UPF0656 protein C926.02 (SPAC926.02) in Schizosaccharomyces pombe [Q9UUG6]

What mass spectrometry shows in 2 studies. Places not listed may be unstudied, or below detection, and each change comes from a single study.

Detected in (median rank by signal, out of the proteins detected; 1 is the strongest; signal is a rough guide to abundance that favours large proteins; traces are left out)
* cultured cells: #2400 of 3600 (1 study)

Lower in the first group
* phosphate-free medium for 8 h vs before starvation, in Schizosaccharomyces pombe whole-cell lysates: 1.9×
* phosphate-free medium for 12 h vs before starvation, in Schizosaccharomyces pombe whole-cell lysates: 1.8×
* phosphate-free medium for 24 h vs before starvation, in Schizosaccharomyces pombe whole-cell lysates: 1.5×